Title: Gallus gallus TXNRD3 thioredoxin-disulfide reductase

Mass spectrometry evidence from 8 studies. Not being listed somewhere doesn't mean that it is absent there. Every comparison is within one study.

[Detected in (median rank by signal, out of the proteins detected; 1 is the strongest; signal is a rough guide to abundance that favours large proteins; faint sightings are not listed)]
bursa of Fabricius (Gallus gallus with Reticuloendotheliosis virus) | #630 of 5600 (1 study)
brain | #1000 of 6300 (1 study)
DT40 cells | #1100 of 5100 (2 studies, 1000 to 1100)
midbrain | #1200 of 5800 (1 study)
embryonic fibroblasts | #740 of 2300 (1 study)
chondrogenic micromass culture | #1400 of 5900 (1 study)
liver | #2500 of 5300 (1 study)

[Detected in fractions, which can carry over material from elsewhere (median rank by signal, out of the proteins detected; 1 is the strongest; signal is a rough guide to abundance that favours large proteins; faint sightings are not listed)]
DT40 cells, chromatin | #1200 of 4200 (1 study)

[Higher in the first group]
day 15 vs day 1 of chondrogenic culture — chondrogenic micromass cultures from chicken embryonic limb bud chondroprogenitor cells — 2.1-fold (n=3)